**Family with sequence similarity 76, member A (Fam76a) in Rattus norvegicus**

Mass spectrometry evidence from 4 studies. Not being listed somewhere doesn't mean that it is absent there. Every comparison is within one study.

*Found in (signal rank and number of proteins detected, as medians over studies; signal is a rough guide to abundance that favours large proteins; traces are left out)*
- INS-1E cells  no. 5100 of 10000 (1 study)
- heart primordium  no. 4500 of 7200 (1 study)
- cultured neuronal cells  no. 4200 of 6300 (1 study)

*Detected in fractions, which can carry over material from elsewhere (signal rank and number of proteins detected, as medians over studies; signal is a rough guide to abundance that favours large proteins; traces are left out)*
- INS-1E cells, membranes  no. 2800 of 9300 (1 study)

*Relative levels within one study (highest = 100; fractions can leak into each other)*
- fractions of INS-1E cells: membranes 100, whole 37, nucleus 28, cytoplasm 11

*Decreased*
- rat INS-1E insulinoma cells | thapsigargin 200 nM (24 h) vs untreated | 1.3x (n=2)

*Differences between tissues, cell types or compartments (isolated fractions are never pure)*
- Rattus norvegicus INS-1E cells | cytoplasm vs total lysate | 5.1x lower (n=3)
- Rattus norvegicus INS-1E cells | membrane fraction vs total lysate | 2.2x higher (n=3)